## SAOUHSC_01908 – NERD domain-containing protein in Staphylococcus aureus [Q2G1W5]

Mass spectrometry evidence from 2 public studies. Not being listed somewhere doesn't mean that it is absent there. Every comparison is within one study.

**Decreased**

monensin-resistant mutant 3 vs susceptible parent strain, in Staphylococcus aureus USA300 JE2 strains grown in Mueller-Hinton broth: 1.4x (n=2)

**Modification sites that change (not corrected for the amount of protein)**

S260 phosphorylation (Q2G1W5): acidic pH 5.5 vs pH 7.4, wild type, in Staphylococcus aureus NCTC 8325 cells: 2x lower (n=4)
S81 phosphorylation (Q2G1W5): stp deletion vs wild type, both at pH 5.5, in Staphylococcus aureus NCTC 8325 cells: 30x higher (n=4)